# TRAPPC2L, Trafficking protein particle complex subunit 2-like protein, Homo sapiens (entries 1 to 174 of 349)

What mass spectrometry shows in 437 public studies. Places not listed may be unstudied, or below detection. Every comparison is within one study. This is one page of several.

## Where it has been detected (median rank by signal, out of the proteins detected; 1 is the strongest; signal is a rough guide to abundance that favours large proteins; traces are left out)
  germinal vesicle oocytes | no. 1500 of 6000 (1 study)
  telencephalic organoids | no. 1600 of 5900 (1 study)
  trophectoderm-like cells | no. 2000 of 8600 (1 study)
  soleus muscle | no. 1600 of 5800 (1 study)
  2-cell embryo | no. 1800 of 6100 (1 study)
  microglia | no. 2000 of 7200 (1 study)
  lymphoma cell lines | no. 2300 of 9100 (1 study)
  skin organoid epidermis | no. 2000 of 7100 (1 study)
  leukemic stem/progenitor cells | no. 2400 of 7800 (1 study)
  HMC3 cells | no. 2400 of 8200 (1 study)
  hippocampus | no. 1800 of 4100 (1 study)
  mobilized peripheral blood CD34+ cells | no. 2500 of 8300 (1 study)
  teratoma | no. 1600 of 3400 (1 study)
  MDA-MB-415 cells | no. 1800 of 4000 (1 study)
  T47D cells | no. 2100 of 5300 (4 studies, 1600 to 3700)
  retinal pigment epithelium | no. 2400 of 7100 (1 study)
  iPSC-derived dopaminergic neurons | no. 2800 of 8800 (1 study)
  NCI-H1975 cells | no. 2700 of 7900 (1 study)
  iPSC-derived midbrain dopaminergic neurons | no. 2500 of 6800 (2 studies, 2200 to 2800)
  mature monocyte-derived dendritic cells (Homo sapiens with human herpesvirus 1) | no. 1900 of 3800 (1 study)
  white matter | no. 2200 of 5200 (2 studies, 2000 to 2400)
  monocyte-derived mature dendritic cells (Homo sapiens with Human alphaherpesvirus 1) | no. 1900 of 3900 (1 study)
  mature monocyte-derived dendritic cells (Homo sapiens with human herpesvirus 2) | no. 1900 of 3800 (1 study)
  BLM cells | no. 2700 of 7700 (1 study)
  cardiac endothelial cells | no. 2800 of 8400 (1 study)
  MCF-7 cells | no. 2500 of 6400 (19 studies, middle half 2200 to 3500)
  iPSC-derived neurons | no. 2600 of 6900 (5 studies, 2200 to 2900)
  neural progenitor cells | no. 2700 of 7300 (3 studies, 2700 to 3600)
  platelets | no. 2000 of 3800 (2 studies, 1800 to 2100)
  colorectal tumor | no. 3200 of 10000 (1 study)
  stratum corneum | no. 1900 of 3500 (1 study)
  BT-474 cells | no. 2500 of 6100 (3 studies, 2500 to 4100)
  Flp-In T-REx 293 cells | no. 3000 of 8300 (1 study)
  brain endothelial cells | no. 3000 of 8500 (1 study)
  KM12C cells | no. 2700 of 6800 (1 study)
  SK-MEL-2 cells | no. 2700 of 6600 (1 study)
  blood outgrowth endothelial cells | no. 3000 of 8300 (1 study)
  monocyte-derived mature dendritic cells (Homo sapiens with Human alphaherpesvirus 2) | no. 2000 of 3900 (1 study)
  liver endothelial cells | no. 3100 of 8400 (1 study)
  LS1034 cells | no. 3000 of 7900 (1 study)
  aortic smooth muscle cells | no. 2400 of 5300 (1 study)
  umbilical vein endothelial cells | no. 2700 of 6200 (2 studies, 2100 to 3200)
  middle temporal gyrus | no. 1900 of 3200 (1 study)
  Caco-2 cells (Homo sapiens with Severe acute respiratory syndrome coronavirus 2) | no. 2900 of 7400 (1 study)
  neurons | no. 2600 of 5800 (1 study)
  OVCAR-8 cells | no. 2800 of 6600 (1 study)
  iPSC-derived macrophages | no. 2500 of 5300 (3 studies, 2400 to 4200)
  KM12SM cells | no. 2800 of 6700 (1 study)
  double-positive cells | no. 2600 of 5800 (1 study)
  sensorimotor cortex | no. 2000 of 3200 (1 study)
  colon cancer cells | no. 2700 of 6100 (1 study)
  brainstem | no. 2200 of 4000 (1 study)
  kidney endothelial cells | no. 3200 of 8500 (1 study)
  MFM223 and MDA-MB-231 cells | no. 2900 of 6900 (1 study)
  SK-MEL-147 cells | no. 3100 of 8000 (1 study)
  skin fibroblasts | no. 2500 of 5000 (2 studies, 2200 to 2800)
  T cells | no. 2500 of 5100 (1 study)
  Caco-2 cells | no. 2900 of 6800 (3 studies, 2100 to 3100)
  BE(2)-C cells | no. 3000 of 7400 (1 study)
  aortic endothelial cells | no. 3300 of 8600 (1 study)
  lung endothelial cells | no. 3300 of 8500 (1 study)
  dermal fibroblasts | no. 2800 of 6100 (4 studies, 2300 to 4000)
  Jurkat cells | no. 3100 of 7100 (10 studies, middle half 2100 to 3800)
  iPSC-derived microglia | no. 3000 of 6700 (2 studies, 2600 to 3300)
  SW1463 cells | no. 3400 of 8600 (1 study)
  MelJuSo cells | no. 3000 of 6700 (1 study)
  substantia nigra | no. 2600 of 5000 (2 studies, 1800 to 3400)
  A431 cells | no. 3300 of 8000 (2 studies, 3300 to 3400)
  A2780 cells | no. 3300 of 7600 (2 studies, 2700 to 3800)
  monocyte-derived mature dendritic cells | no. 2300 of 3900 (1 study)
  HUVEC | no. 3600 of 8900 (2 studies, 2800 to 4300)
  peripheral blood mononuclear cells | no. 2800 of 5500 (2 studies, 2100 to 3500)
  MM.1S cells | no. 2800 of 5400 (4 studies, 2600 to 2800)
  HEK293T cells | no. 3200 of 7200 (18 studies, middle half 2800 to 3600)
  fibroblasts | no. 2600 of 4700 (3 studies, 2400 to 5000)
  macrophages | no. 2400 of 3900 (1 study)
  melanoma | no. 3300 of 7400 (2 studies, 3000 to 3600)
  HEK293A cells | no. 2500 of 4400 (1 study)
  THP-1 cells | no. 3000 of 6200 (6 studies, 280 to 4200)
  HEK293 cells | no. 3300 of 7500 (19 studies, middle half 3100 to 3900)
  lung tumor | no. 3200 of 6800 (2 studies, 2800 to 3600)
  monocyte-derived macrophages | no. 3000 of 5800 (4 studies, 2100 to 3400)
  THP-1 macrophages (Homo sapiens with Vaccinia virus) | no. 3300 of 7200 (1 study)
  HL-60 cells | no. 2900 of 5600 (2 studies, 2200 to 3600)
  foreskin fibroblasts | no. 2700 of 4800 (1 study)
  myotubes | no. 2700 of 4800 (1 study)
  Panc-1 cells | no. 3300 of 7200 (4 studies, 3200 to 5200)
  neutrophils | no. 2200 of 3200 (1 study)
  AC16 cells | no. 3200 of 6500 (2 studies, 3000 to 3400)
  SaOS-2 cells | no. 3300 of 7000 (1 study)
  HepG2 cells | no. 3600 of 8200 (8 studies, middle half 2700 to 4100)
  HMy2.C1R cells | no. 3500 of 7700 (1 study)
  olfactory bulb | no. 2300 of 3300 (1 study)
  SK-N-BE(2)-C cells | no. 2700 of 4700 (1 study)
  MCF10A cells | no. 3400 of 7400 (3 studies, 3100 to 4100)
  HCT116 cells | no. 3400 of 7400 (11 studies, middle half 3000 to 4200)
  HCC1937 cells | no. 2600 of 4100 (1 study)
  SUM159PT cells | no. 3200 of 6400 (2 studies, 3100 to 3400)
  OPM-2 cells | no. 3600 of 8100 (1 study)
  HAP1 cells | no. 3400 of 7200 (7 studies, 3000 to 4700)
  OCI-AML2 cells | no. 2700 of 4400 (1 study)
  NCI-H2030 cells | no. 3200 of 6200 (1 study)
  THP-1 macrophages | no. 3100 of 5600 (4 studies, 2500 to 3200)
  HT-29 cells | no. 3900 of 9100 (3 studies, 3000 to 4600)
  SW1990 cells | no. 3400 of 7000 (1 study)
  sperm | no. 2900 of 5000 (3 studies, 2800 to 5200)
  Ramos cells | no. 3400 of 6700 (2 studies, 3100 to 3700)
  LX-2 cells | no. 3500 of 7300 (2 studies, 2700 to 4300)
  SW480 cells | no. 3600 of 7400 (6 studies, 2400 to 5100)
  22Rv1 cells | no. 3400 of 6700 (3 studies, 3300 to 4200)
  EA.hy926 cells | no. 3700 of 7900 (2 studies, 3600 to 3700)
  MV4-11 cells | no. 3500 of 7000 (4 studies, 1800 to 4000)
  K562 cells | no. 3300 of 6200 (15 studies, middle half 2800 to 4000)
  dermal microvascular endothelial cells | no. 3400 of 6700 (2 studies)
  blood platelets | no. 2500 of 3700 (2 studies, 2200 to 2800)
  embryonic stem cells | no. 3800 of 8100 (4 studies, 3300 to 5300)
  intermediate monocytes | no. 2700 of 4100 (1 study)
  blood neutrophils | no. 2800 of 4300 (5 studies, 1900 to 3000)
  MIA PaCa-2 cells | no. 3500 of 6800 (5 studies, 3300 to 4400)
  induced neurons | no. 3900 of 8700 (2 studies, 3200 to 4700)
  interventricular septum | no. 3100 of 5400 (1 study)
  PC-3 cells | no. 3700 of 7600 (3 studies, 3300 to 4300)
  pancreatic stellate cells | no. 2800 of 4200 (1 study)
  Merkel cell carcinoma xenograft tumor (Homo sapiens with Mus musculus) | no. 4400 of 11000 (1 study)
  intestinal organoid monolayers (Homo sapiens with microbial community) | no. 3400 of 6300 (1 study)
  HT-1080 cells | no. 3900 of 8200 (3 studies, 3000 to 5100)
  prostate cancer organoids | no. 3600 of 7100 (1 study)
  H460 cells | no. 3500 of 6500 (1 study)
  AML cells | no. 3200 of 5700 (3 studies, 3100 to 3800)
  GAMG cells | no. 3500 of 6600 (1 study)
  liver | no. 3300 of 6000 (3 studies, 100 to 3800)
  placenta barrier model | no. 3600 of 7000 (1 study)
  Flp-In 293 cells | no. 3800 of 7700 (1 study)
  colon goblet cells | no. 3500 of 6800 (1 study)
  A375 cells | no. 3800 of 8000 (5 studies, 3600 to 4600)
  KMS-34 cells | no. 2900 of 4700 (1 study)
  granulosa cells | no. 3300 of 5700 (1 study)
  cortical organoids | no. 3400 of 6100 (1 study)
  A375R cells | no. 3300 of 5600 (1 study)
  LPS141 cells | no. 3500 of 6600 (1 study)
  Panc 10.05 cells | no. 3200 of 5500 (1 study)
  Ewing sarcoma cells | no. 3700 of 7300 (1 study)
  lung | no. 4100 of 8800 (3 studies, 3700 to 5200)
  Calu-3 cells | no. 3800 of 7400 (2 studies, 3600 to 3900)
  endothelial colony forming cells | no. 4000 of 8300 (1 study)
  memory T cells | no. 3200 of 5500 (1 study)
  BT-20 cells | no. 3400 of 6000 (2 studies, 1800 to 5000)
  embryoid bodies | no. 4300 of 9500 (1 study)
  EBC-1 cells | no. 3700 of 7100 (1 study)
  myocardium | no. 3400 of 6000 (1 study)
  293T cells (Homo sapiens with Severe acute respiratory syndrome coronavirus 2) | no. 3800 of 7600 (1 study)
  GP2d cells | no. 3500 of 6200 (1 study)
  OCI-AML3 cells | no. 2800 of 4100 (1 study)
  Calu-3 cells (Homo sapiens with Severe acute respiratory syndrome coronavirus 2) | no. 3800 of 7400 (3 studies, 3600 to 3900)
  cerebral cortex | no. 3300 of 5600 (1 study)
  RPMI-8226 cells | no. 3500 of 6200 (2 studies, 3100 to 3900)
  anterior lens capsule | no. 3300 of 5500 (1 study)
  293T cells | no. 3900 of 7600 (1 study)
  RKO cells | no. 3600 of 6600 (2 studies, 3500 to 3700)
  heart | no. 3000 of 4400 (1 study)
  LP-1 cells | no. 4000 of 8100 (1 study)
  cancer-associated fibroblasts | no. 3700 of 6700 (2 studies, 3400 to 4000)
  cancer cell lines | no. 3700 of 6600 (1 study)
  iPSC-derived cardiomyocyte differentiation culture | no. 3000 of 4400 (1 study)
  renal proximal tubular epithelial cells | no. 3600 of 6400 (1 study)
  mammary epithelial and breast cancer cell lines | no. 3000 of 4300 (1 study)
  WM239A cells | no. 3800 of 7200 (1 study)
  OECM-1 cells | no. 3700 of 6700 (1 study)
  MEL202 R625G-DEG cells | no. 4000 of 7900 (1 study)
  renal proximal tubular epithelial cells (Homo sapiens with BK polyomavirus) | no. 3600 of 6400 (1 study)
  breast | no. 3900 of 7300 (1 study)
  LS174T cells | no. 3500 of 6000 (1 study)
  DKFZ-BT40 cells | no. 3400 of 5600 (1 study)
  MDA-MB-468 cells | no. 4300 of 8800 (2 studies, 4200 to 4400)